**Oryza sativa MDAR2 Monodehydroascorbate reductase 2, peroxisomal**

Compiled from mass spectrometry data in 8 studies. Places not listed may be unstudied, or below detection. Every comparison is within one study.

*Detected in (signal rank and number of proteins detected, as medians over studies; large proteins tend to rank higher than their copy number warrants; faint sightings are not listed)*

leaf | #1000 of 6800 (6 studies, 340 to 2900)
leaf (Oryza sativa with Magnaporthe oryzae) | #640 of 2300 (1 study)
seed | #2700 of 6000 (1 study)
seedling | #2300 of 4200 (1 study)
shoot (Oryza sativa with Rhizoctonia solani) | #2900 of 4300 (1 study)
shoot | #3000 of 4300 (1 study)